== LOC100193614 Glutamate dehydrogenase, Zea mays ==

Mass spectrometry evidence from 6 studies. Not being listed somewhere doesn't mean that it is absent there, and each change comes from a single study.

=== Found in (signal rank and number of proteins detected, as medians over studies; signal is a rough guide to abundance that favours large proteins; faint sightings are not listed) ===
• root — #1000 of 3700 (2 studies, 240 to 1800)
• leaf — #840 of 1600 (2 studies, 590 to 1100)

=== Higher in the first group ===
• roots of maize seedlings (var. Dekalb 7815) grown in CaCl2 solution; Herbaspirillum seropedicae HRC54 inoculation vs uninoculated: 2.9× (n=3)

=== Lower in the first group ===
• leaves of popcorn maize seedlings of the osmotic-tolerant inbred line 1824-2; PEG osmotic stress vs control in tolerant line: 2.1× (n=3)
• roots of popcorn inbred line L80 (low nitrogen use efficiency) at V6 stage; low nitrogen (10% N) vs high nitrogen (100% N): quantified only in L80 high N (n=3)